# Gallus gallus E1BWB1, BAF chromatin remodeling complex subunit BCL7A

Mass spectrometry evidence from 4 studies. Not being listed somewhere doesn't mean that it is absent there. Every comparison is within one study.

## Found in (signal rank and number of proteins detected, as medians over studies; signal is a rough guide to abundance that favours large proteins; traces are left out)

midbrain — no. 2900 of 5800 (1 study)
bursa of Fabricius (Gallus gallus with Reticuloendotheliosis virus) — no. 3600 of 5600 (1 study)

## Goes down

day 15 vs day 1 of chondrogenic culture, in chondrogenic micromass cultures from chicken embryonic limb bud chondroprogenitor cells: 2.9x (n=3)
day 6 vs day 1 of chondrogenic culture, in chondrogenic micromass cultures from chicken embryonic limb bud chondroprogenitor cells: 1.6x (n=3)

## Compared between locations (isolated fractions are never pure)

migrasomes (collagen) vs cell body, in Gallus gallus embryo cells: 2x lower (n=3)
migrasomes (trypsin) vs cell body, in Gallus gallus embryo cells: 1.7x lower (n=2)